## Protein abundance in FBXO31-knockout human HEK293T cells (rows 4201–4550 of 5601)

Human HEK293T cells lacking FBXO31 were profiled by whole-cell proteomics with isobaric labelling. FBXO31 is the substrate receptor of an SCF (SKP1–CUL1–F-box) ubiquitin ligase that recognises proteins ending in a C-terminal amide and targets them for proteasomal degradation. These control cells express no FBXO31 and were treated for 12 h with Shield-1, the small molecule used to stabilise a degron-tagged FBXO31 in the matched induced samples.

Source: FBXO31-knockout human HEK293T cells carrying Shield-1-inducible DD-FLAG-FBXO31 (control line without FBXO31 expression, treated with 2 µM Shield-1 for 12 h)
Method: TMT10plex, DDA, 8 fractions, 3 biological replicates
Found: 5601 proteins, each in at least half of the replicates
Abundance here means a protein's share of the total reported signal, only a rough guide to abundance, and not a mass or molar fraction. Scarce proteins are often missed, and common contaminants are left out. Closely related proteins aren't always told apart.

Y+L amino acid transporter 2 (SLC7A6): 31 ppm; Proto-oncogene c-Rel (REL): 31 ppm; Tudor-interacting repair regulator protein (NUDT16L1): 31 ppm; Magnesium-dependent phosphatase 1 (MDP1): 31 ppm; SAGA-associated factor 29 (SGF29): 31 ppm; Protein CutA (CUTA): 31 ppm; Asparaginyl-tRNA synthetase (NARS2): 31 ppm; Ribonucleoside-diphosphate reductase subunit M2 B (RRM2B): 31 ppm; Centrosomal protein of 97 kDa (CEP97): 31 ppm; CTTNBP2 N-terminal-like protein (CTTNBP2NL): 31 ppm.
Fibronectin type III and SPRY domain-containing protein 1 (FSD1): 31 ppm; Cell division control protein 45 homolog (CDC45): 31 ppm; Active regulator of SIRT1 (RPS19BP1): 31 ppm; Sickle tail protein homolog (KIAA1217): 31 ppm; Cytosolic phospholipase A2 (PLA2G4A): 31 ppm; GDP-L-fucose synthase (GFUS): 31 ppm; Dihydroorotate dehydrogenase (quinone), mitochondrial (DHODH): 31 ppm; EEF1A lysine methyltransferase 1 (EEF1AKMT1): 31 ppm; Tuftelin (TUFT1): 31 ppm; Methyltransferase HEMK2 (HEMK2): 31 ppm.
Endonuclease domain-containing 1 protein (ENDOD1): 31 ppm; Nucleotide exchange factor SIL1 (SIL1): 31 ppm; Girdin (CCDC88A): 31 ppm; Riboflavin kinase (RFK): 31 ppm; WAS protein family homolog 2 (WASH2P): 31 ppm; Glycerophosphocholine phosphodiesterase GPCPD1 (GPCPD1): 31 ppm; TELO2-interacting protein 2 (TTI2): 31 ppm; Glycerol-3-phosphate acyltransferase 4 (GPAT4): 31 ppm; Membralin (TMEM259): 31 ppm; DNA replication ATP-dependent helicase/nuclease DNA2 (DNA2): 31 ppm.
Protein lin-9 homolog (LIN9): 31 ppm; Protein unc-119 homolog A (UNC119): 31 ppm; Bifunctional 3'-5' exonuclease/ATP-dependent helicase WRN (WRN): 30 ppm; Metal transporter CNNM3 (CNNM3): 30 ppm; Nurim (NRM): 30 ppm; CD9 antigen (CD9): 30 ppm; Follistatin-related protein 1 (FSTL1): 30 ppm; Kelch-like ECH-associated protein 1 (KEAP1): 30 ppm; Sedoheptulokinase (SHPK): 30 ppm; Endoplasmic reticulum mannosyl-oligosaccharide 1,2-alpha-mannosidase (MAN1B1): 30 ppm.
EF-hand domain-containing protein D1 (EFHD1): 30 ppm; KH homology domain-containing protein 4 (KHDC4): 30 ppm; Neuronal pentraxin-1 (NPTX1): 30 ppm; Zinc finger protein with KRAB and SCAN domains 8 (ZKSCAN8): 30 ppm; Transmembrane 9 superfamily member 1 (TM9SF1): 30 ppm; Phosphatidylserine decarboxylase proenzyme, mitochondrial (PISD): 30 ppm; Ribosome quality control complex subunit TCF25 (TCF25): 30 ppm; WD repeat domain-containing protein 83 (WDR83): 30 ppm; TAF6-like RNA polymerase II p300/CBP-associated factor-associated factor 65 kDa subunit 6L (TAF6L): 30 ppm; Sorting nexin-17 (SNX17): 30 ppm.
F-box only protein 17 (FBXO17): 30 ppm; PCNA-associated factor (PCLAF): 30 ppm; Serine/threonine-protein kinase PDIK1L (PDIK1L): 30 ppm; Protein THEM6 (THEM6): 30 ppm; Myc-associated zinc finger protein (MAZ): 30 ppm; Ribonuclease H2 subunit C (RNASEH2C): 30 ppm; Adaptin ear-binding coat-associated protein 1 (NECAP1): 30 ppm; Serine/threonine-protein kinase MARK1 (MARK1): 30 ppm; Large ribosomal subunit protein mL53 (MRPL53): 30 ppm; Adenosine 5'-monophosphoramidase HINT2 (HINT2): 30 ppm.
Pantothenate kinase 1 (PANK1): 30 ppm; Large ribosomal subunit protein uL18m (MRPL18): 30 ppm; StAR-related lipid transfer protein 7, mitochondrial (STARD7): 30 ppm; Na(+)/H(+) exchange regulatory cofactor NHE-RF2 (NHERF2): 30 ppm; Triple functional domain protein (TRIO): 30 ppm; Alpha-1,3-mannosyl-glycoprotein 2-beta-N-acetylglucosaminyltransferase (MGAT1): 30 ppm; Mitochondrial ornithine transporter 1 (SLC25A15): 30 ppm; Leucine-rich repeat flightless-interacting protein 2 (LRRFIP2): 30 ppm; Beta-2-microglobulin (B2M): 30 ppm; Phosphatidate cytidylyltransferase 2 (CDS2): 30 ppm.
Dyslexia-associated protein KIAA0319-like protein (KIAA0319L): 30 ppm; 2-oxoadipate dehydrogenase complex component E1 (DHTKD1): 30 ppm; Protein zyg-11 homolog B (ZYG11B): 30 ppm; PHD and RING finger domain-containing protein 1 (PHRF1): 30 ppm; Peroxiredoxin-like 2A (PRXL2A): 30 ppm; WW domain-binding protein 4 (WBP4): 30 ppm; ATR-interacting protein (ATRIP): 30 ppm; Translocating chain-associated membrane protein 1 (TRAM1): 30 ppm; Alpha-1,3/1,6-mannosyltransferase ALG2 (ALG2): 30 ppm; Mitochondrial import receptor subunit TOM5 homolog (TOMM5): 30 ppm.
Nuclear factor NF-kappa-B p100 subunit (NFKB2): 30 ppm; Transmembrane and ubiquitin-like domain-containing protein 1 (TMUB1): 30 ppm; WD repeat and FYVE domain-containing protein 1 (WDFY1): 30 ppm; Nucleolar protein 12 (NOL12): 30 ppm; Integrator complex subunit 10 (INTS10): 30 ppm; BH3-interacting domain death agonist (BID): 30 ppm; E3 SUMO-protein ligase CBX4 (CBX4): 29 ppm; Stromal cell-derived factor 2-like protein 1 (SDF2L1): 29 ppm; Protein YIPF4 (YIPF4): 29 ppm; RNA guanine-N7 methyltransferase activating subunit (RAMAC): 29 ppm.
Dimethyladenosine transferase 1, mitochondrial (TFB1M): 29 ppm; M-phase inducer phosphatase 3 (CDC25C): 29 ppm; ER membrane protein complex subunit 4 (EMC4): 29 ppm; Centrosomal protein of 44 kDa (CEP44): 29 ppm; Protein arginine N-methyltransferase 7 (PRMT7): 29 ppm; Cytochrome c oxidase subunit 7B, mitochondrial (COX7B): 29 ppm; Nuclease EXOG, mitochondrial (EXOG): 29 ppm; Zinc finger protein 24 (ZNF24): 29 ppm; Golgi apparatus membrane protein TVP23 homolog B (TVP23B): 29 ppm; MRG/MORF4L-binding protein (MRGBP): 29 ppm.
Neuroplastin (NPTN): 29 ppm; Small ribosomal subunit protein bS21m (MRPS21): 29 ppm; Beta-galactosidase (GLB1): 29 ppm; Vesicle transport protein SEC20 (BNIP1): 29 ppm; NADH dehydrogenase [ubiquinone] 1 alpha subcomplex subunit 7 (NDUFA7): 29 ppm; Protein phosphatase EYA4 (EYA4): 29 ppm; Selenoprotein H (SELENOH): 29 ppm; Zinc finger CCCH domain-containing protein 4 (ZC3H4): 29 ppm; Slit homolog 2 protein (SLIT2): 29 ppm; PAXIP1-associated glutamate-rich protein 1 (PAGR1): 29 ppm.
Ras GTPase-activating-like protein IQGAP3 (IQGAP3): 29 ppm; Trimethylguanosine synthase (TGS1): 29 ppm; Propionyl-CoA carboxylase beta chain, mitochondrial (PCCB): 29 ppm; Dedicator of cytokinesis protein 1 (DOCK1): 29 ppm; Ubiquilin-4 (UBQLN4): 29 ppm; Peptide-N(4)-(N-acetyl-beta-glucosaminyl)asparagine amidase (NGLY1): 29 ppm; Sin3 histone deacetylase corepressor complex component SDS3 (SUDS3): 29 ppm; Ubiquitin-conjugating enzyme E2 J2 (UBE2J2): 29 ppm; Ubiquitin-like protein 7 (UBL7): 29 ppm; E3 ubiquitin-protein ligase NEDD4-like (NEDD4L): 29 ppm.
Intraflagellar transport protein 56 (IFT56): 29 ppm; Brain mitochondrial carrier protein 1 (SLC25A14): 29 ppm; Constitutive coactivator of peroxisome proliferator-activated receptor gamma (FAM120B): 29 ppm; Protein DENND6A (DENND6A): 29 ppm; Oligoribonuclease, mitochondrial (REXO2): 29 ppm; VPS35 endosomal protein-sorting factor-like (VPS35L): 29 ppm; Peroxisomal membrane protein 11B (PEX11B): 29 ppm; Polycomb group RING finger protein 6 (PCGF6): 28 ppm; Sodium-dependent neutral amino acid transporter B(0)AT2 (SLC6A15): 28 ppm; Alpha-ketoglutarate-dependent dioxygenase alkB homolog 4 (ALKBH4): 28 ppm.
40-kDa huntingtin-associated protein (F8A1): 28 ppm; E3 ubiquitin-protein ligase RNF213 (RNF213): 28 ppm; Calcium/calmodulin-dependent protein kinase type II subunit gamma (CAMK2G): 28 ppm; ER degradation-enhancing alpha-mannosidase-like protein 3 (EDEM3): 28 ppm; Rho GTPase-activating protein 12 (ARHGAP12): 28 ppm; CKLF-like MARVEL transmembrane domain-containing protein 6 (CMTM6): 28 ppm; Ribosomal protein uL24-like (RPL26L1): 28 ppm; ATP synthase subunit s, mitochondrial (DMAC2L): 28 ppm; Spindle and kinetochore-associated protein 3 (SKA3): 28 ppm; Interferon regulatory factor 3 (IRF3): 28 ppm.
Uncharacterized protein C1orf21 (C1orf21): 28 ppm; Immediate early response 3-interacting protein 1 (IER3IP1): 28 ppm; Acyl-CoA-binding domain-containing protein 6 (ACBD6): 28 ppm; mRNA decay activator protein ZFP36L2 (ZFP36L2): 28 ppm; Alpha-ketoglutarate dehydrogenase component 4 (KGD4): 28 ppm; E3 ubiquitin-protein ligase MIB1 (MIB1): 28 ppm; Small nuclear ribonucleoprotein E (SNRPE): 28 ppm; A-kinase anchor protein 11 (AKAP11): 28 ppm; Ceramide synthase 6 (CERS6): 28 ppm; Pseudouridylate synthase PUS7L (PUS7L): 28 ppm.
Suppressor APC domain-containing protein 2 (SAPCD2): 28 ppm; Collectin-12 (COLEC12): 28 ppm; Protein Hikeshi (HIKESHI): 28 ppm; Vesicle transport protein USE1 (USE1): 28 ppm; Deoxyguanosine kinase, mitochondrial (DGUOK): 28 ppm; UBX domain-containing protein 6 (UBXN6): 28 ppm; Rab5 GDP/GTP exchange factor (RABGEF1): 28 ppm; Zinc finger protein ZIC 2 (ZIC2): 28 ppm; Multidrug resistance-associated protein 1 (ABCC1): 28 ppm; Iron-sulfur cluster co-chaperone protein HscB (HSCB): 28 ppm.
SH2 domain-containing adapter protein B (SHB): 28 ppm; MAU2 chromatid cohesion factor homolog (MAU2): 28 ppm; RNA binding motif protein, X-linked-like-1 (RBMXL1): 28 ppm; Peptidyl-prolyl cis-trans isomerase FKBP14 (FKBP14): 28 ppm; Histone acetyltransferase KAT8 (KAT8): 28 ppm; Mitochondrial outer membrane protein SLC25A46 (SLC25A46): 28 ppm; Nuclear factor NF-kappa-B p105 subunit (NFKB1): 28 ppm; Protein disulfide-isomerase A5 (PDIA5): 28 ppm; Transcription initiation factor TFIID subunit 6 (TAF6): 28 ppm; PWWP domain-containing protein 2A (PWWP2A): 28 ppm.
Integrin alpha-1 (ITGA1): 28 ppm; Breast cancer type 1 susceptibility protein (BRCA1): 28 ppm; Probable cytosolic iron-sulfur protein assembly protein CIAO1 (CIAO1): 28 ppm; Transducin-like enhancer protein 1 (TLE1): 28 ppm; E3 ubiquitin-protein ligase TRIM32 (TRIM32): 28 ppm; WD repeat-containing protein 7 (WDR7): 27 ppm; Cell division cycle 7-related protein kinase (CDC7): 27 ppm; Gem-associated protein 7 (GEMIN7): 27 ppm; UPF0696 protein C11orf68 (C11orf68): 27 ppm; NTF2-related export protein 1 (NXT1): 27 ppm.
Ras-related protein Rab-5B (RAB5B): 27 ppm; RPA-interacting protein (RPAIN): 27 ppm; Sorbin and SH3 domain-containing protein 1 (SORBS1): 27 ppm; Galactose mutarotase (GALM): 27 ppm; Cleavage stimulation factor subunit 2 tau variant (CSTF2T): 27 ppm; Diacylglycerol kinase eta (DGKH): 27 ppm; Glucose-6-phosphate exchanger SLC37A4 (SLC37A4): 27 ppm; Beta-1,4-glucuronyltransferase 1 (B4GAT1): 27 ppm; Ribonuclease P protein subunit p14 (RPP14): 27 ppm; Dihydropyrimidinase-related protein 4 (DPYSL4): 27 ppm.
DnaJ homolog subfamily C member 17 (DNAJC17): 27 ppm; cGMP-dependent protein kinase 1 (PRKG1): 27 ppm; [Pyruvate dehydrogenase (acetyl-transferring)] kinase isozyme 1, mitochondrial (PDK1): 27 ppm; NBAS subunit of NRZ tethering complex (NBAS): 27 ppm; DAZ-associated protein 1 (DAZAP1): 27 ppm; Integrin alpha-6 (ITGA6): 27 ppm; 5'-AMP-activated protein kinase catalytic subunit alpha-2 (PRKAA2): 27 ppm; ADP-dependent glucokinase (ADPGK): 27 ppm; Alanine aminotransferase 2 (GPT2): 27 ppm; Nischarin (NISCH): 27 ppm.
Exosome complex component RRP46 (EXOSC5): 27 ppm; Sorting nexin-4 (SNX4): 27 ppm; Dehydrogenase/reductase SDR family member 6 (BDH2): 27 ppm; NADH dehydrogenase [ubiquinone] 1 beta subcomplex subunit 1 (NDUFB1): 27 ppm; LIM domain only protein 7 (LMO7): 27 ppm; Transcription termination factor 1 (TTF1): 27 ppm; Integrator complex subunit 12 (INTS12): 27 ppm; PIH1 domain-containing protein 1 (PIH1D1): 27 ppm; Protein FAM83D (FAM83D): 27 ppm; Proton-transporting V-type ATPase complex assembly regulator TMEM9 (TMEM9): 27 ppm.
R3H and coiled-coil domain-containing protein 1 (R3HCC1): 27 ppm; CCAAT/enhancer-binding protein gamma (CEBPG): 27 ppm; LIM and cysteine-rich domains protein 1 (LMCD1): 27 ppm; E3 ubiquitin-protein ligase RNF220 (RNF220): 27 ppm; Lipid droplet-associated hydrolase (LDAH): 27 ppm; SH2 domain-containing protein 4A (SH2D4A): 27 ppm; Ganglioside-induced differentiation-associated protein 1 (GDAP1): 27 ppm; Protein Churchill (CHURC1): 27 ppm; DNA (cytosine-5)-methyltransferase 3B (DNMT3B): 27 ppm; Protein argonaute-1 (AGO1): 27 ppm.
Guanine nucleotide-binding protein G(i) subunit alpha-1 (GNAI1): 27 ppm; BEN domain-containing protein 3 (BEND3): 27 ppm; Cytochrome b-245 light chain (CYBA): 27 ppm; Kelch repeat and BTB domain-containing protein 11 (KBTBD11): 27 ppm; Protein ENL (MLLT1): 26 ppm; Cell cycle control protein 50A (TMEM30A): 26 ppm; Kelch-like protein 7 (KLHL7): 26 ppm; Carnosine N-methyltransferase (CARNMT1): 26 ppm; Zinc finger protein Rlf (RLF): 26 ppm; Cyclin-dependent kinase inhibitor 2A (CDKN2A): 26 ppm.
NPC intracellular cholesterol transporter 1 (NPC1): 26 ppm; Protocadherin Fat 1 (FAT1): 26 ppm; Protein FAM76B (FAM76B): 26 ppm; Mitogen-activated protein kinase kinase kinase 2 (MAP3K2): 26 ppm; Pumilio homolog 2 (PUM2): 26 ppm; N(4)-(beta-N-acetylglucosaminyl)-L-asparaginase (AGA): 26 ppm; Krueppel-like factor 16 (KLF16): 26 ppm; Protein O-mannose kinase (POMK): 26 ppm; 5-aminolevulinate synthase, non-specific, mitochondrial (ALAS1): 26 ppm; Iron-sulfur cluster assembly 1 homolog, mitochondrial (ISCA1): 26 ppm.
Bifunctional epoxide hydrolase 2 (EPHX2): 26 ppm; Calcium-transporting ATPase type 2C member 1 (ATP2C1): 26 ppm; F-box/LRR-repeat protein 20 (FBXL20): 26 ppm; TRAF-type zinc finger domain-containing protein 1 (TRAFD1): 26 ppm; Neuralized-like protein 4 (NEURL4): 26 ppm; Codanin-1 (CDAN1): 26 ppm; Probable helicase senataxin (SETX): 26 ppm; Autophagy protein 5 (ATG5): 26 ppm; Acylphosphatase-2 (ACYP2): 26 ppm; Transcription initiation factor TFIID subunit 12 (TAF12): 26 ppm.
E3 ubiquitin-protein ligase KCMF1 (KCMF1): 26 ppm; DDB1- and CUL4-associated factor 11 (DCAF11): 26 ppm; Large ribosomal subunit protein bL35m (MRPL35): 26 ppm; UDP-glucose:glycoprotein glucosyltransferase 2 (UGGT2): 26 ppm; Succinate dehydrogenase [ubiquinone] cytochrome b small subunit, mitochondrial (SDHD): 26 ppm; Serine protease HTRA2, mitochondrial (HTRA2): 26 ppm; Transcription elongation factor, mitochondrial (TEFM): 26 ppm; ATPase GET3 (GET3): 26 ppm; Protein RUFY3 (RUFY3): 26 ppm; NADH dehydrogenase [ubiquinone] 1 alpha subcomplex subunit 2 (NDUFA2): 26 ppm.
Beta-enolase (ENO3): 26 ppm; Cytochrome b-245 chaperone 1 (CYBC1): 26 ppm; Centrosomal protein of 41 kDa (CEP41): 26 ppm; N-alpha-acetyltransferase 40 (NAA40): 26 ppm; Zinc fingers and homeoboxes protein 2 (ZHX2): 26 ppm; Zinc finger protein 711 (ZNF711): 26 ppm; TNF receptor-associated factor 6 (TRAF6): 26 ppm; Golgi pH regulator B (GPR89B): 26 ppm; Nuclear factor 1 A-type (NFIA): 26 ppm; Transcription factor Sp1 (SP1): 26 ppm.
Proteasome assembly chaperone 4 (PSMG4): 26 ppm; Junctional adhesion molecule C (JAM3): 26 ppm; Zinc finger protein OZF (ZNF146): 26 ppm; Uncharacterized protein FAM241A (FAM241A): 25 ppm; Caspase-3 (CASP3): 25 ppm; Large ribosomal subunit protein mL42 (MRPL42): 25 ppm; Protein ECT2 (ECT2): 25 ppm; Torsin-3A (TOR3A): 25 ppm; Triacylglycerol hydrolase DDHD2 (DDHD2): 25 ppm; Caspase-6 (CASP6): 25 ppm.
E3 ubiquitin-protein ligase TRIM21 (TRIM21): 25 ppm; Protein lin-37 homolog (LIN37): 25 ppm; Mitochondrial pyruvate carrier 1 (MPC1): 25 ppm; Ras-related C3 botulinum toxin substrate 3 (RAC3): 25 ppm; Peroxisomal biogenesis factor 3 (PEX3): 25 ppm; Mitochondrial inner membrane protein Mpv17 (MPV17): 25 ppm; Transcription regulator protein BACH1 (BACH1): 25 ppm; Thioredoxin-like protein 4B (TXNL4B): 25 ppm; Granule associated Rac and RHOG effector protein 1 (GARRE1): 25 ppm; Cysteine protease ATG4B (ATG4B): 25 ppm.
Serine/threonine-protein phosphatase 2A 56 kDa regulatory subunit gamma isoform (PPP2R5C): 25 ppm; Sentrin-specific protease 8 (SENP8): 25 ppm; Wolframin (WFS1): 25 ppm; Dolichyl pyrophosphate Glc1Man9GlcNAc2 alpha-1,3-glucosyltransferase (ALG8): 25 ppm; Retinol dehydrogenase 13 (RDH13): 25 ppm; G protein-regulated inducer of neurite outgrowth 1 (GPRIN1): 25 ppm; Methylmalonyl-CoA epimerase, mitochondrial (MCEE): 25 ppm; Zinc finger protein 592 (ZNF592): 25 ppm; Protein YIPF3 (YIPF3): 25 ppm; UBX domain-containing protein 8 (UBXN8): 25 ppm.
COMM domain-containing protein 1 (COMMD1): 25 ppm; Coiled-coil domain-containing protein 167 (CCDC167): 25 ppm; Four and a half LIM domains protein 2 (FHL2): 25 ppm; PMS1 protein homolog 1 (PMS1): 25 ppm; Inactive ubiquitin thioesterase OTULINL (OTULINL): 25 ppm; H(+)/Cl(-) exchange transporter 3 (CLCN3): 25 ppm; Deoxyhypusine hydroxylase (DOHH): 24 ppm; E3 ubiquitin-protein ligase RNF25 (RNF25): 24 ppm; Myotubularin-related protein 12 (MTMR12): 24 ppm; Pseudouridylate synthase TRUB2, mitochondrial (TRUB2): 24 ppm.
Bcl-2 homologous antagonist/killer (BAK1): 24 ppm; Mpv17-like protein 2 (MPV17L2): 24 ppm; Nuclear receptor subfamily 2 group C member 1 (NR2C1): 24 ppm; Protein disulfide isomerase CRELD1 (CRELD1): 24 ppm; Ras GTPase-activating protein 1 (RASA1): 24 ppm; Vang-like protein 1 (VANGL1): 24 ppm; Activity-dependent neuroprotector homeobox protein 2 (ADNP2): 24 ppm; Phosphomannomutase 1 (PMM1): 24 ppm; Armadillo-like helical domain-containing protein 3 (ARMH3): 24 ppm; Inositol polyphosphate 1-phosphatase (INPP1): 24 ppm.
Syntaxin-6 (STX6): 24 ppm; Echinoderm microtubule-associated protein-like 2 (EML2): 24 ppm; Methylglutaconyl-CoA hydratase, mitochondrial (AUH): 24 ppm; HEAT repeat-containing protein 6 (HEATR6): 24 ppm; Archaemetzincin-2 (AMZ2): 24 ppm; H(+)/Cl(-) exchange transporter 7 (CLCN7): 24 ppm; Dynamin-binding protein (DNMBP): 24 ppm; AP-1 complex subunit sigma-2 (AP1S2): 24 ppm; FERM, ARHGEF and pleckstrin domain-containing protein 2 (FARP2): 24 ppm; Peroxisomal targeting signal 1 receptor (PEX5): 24 ppm.
E3 ubiquitin-protein transferase RMND5A (RMND5A): 24 ppm; Poliovirus receptor (PVR): 24 ppm; WD repeat domain phosphoinositide-interacting protein 3 (WDR45B): 24 ppm; UDP-N-acetylhexosamine pyrophosphorylase-like protein 1 (UAP1L1): 24 ppm; Membrane cofactor protein (CD46): 24 ppm; DNA-directed RNA polymerase III subunit RPC8 (POLR3H): 24 ppm; Endoribonuclease YbeY (YBEY): 24 ppm; DEP domain-containing protein 1B (DEPDC1B): 24 ppm; Transmembrane protein 41B (TMEM41B): 24 ppm; 3-ketoacyl-CoA thiolase, peroxisomal (ACAA1): 24 ppm.
Signal recognition particle 19 kDa protein (SRP19): 24 ppm; Cullin-7 (CUL7): 24 ppm; ADP/ATP translocase 1 (SLC25A4): 24 ppm; CD151 antigen (CD151): 24 ppm; Astrocytic phosphoprotein PEA-15 (PEA15): 24 ppm; Protein GPR107 (GPR107): 23 ppm; Max-like protein X (MLX): 23 ppm; Autophagy-related protein 9A (ATG9A): 23 ppm; Guanine nucleotide-binding protein G(q) subunit alpha (GNAQ): 23 ppm; Glutamyl aminopeptidase (ENPEP): 23 ppm.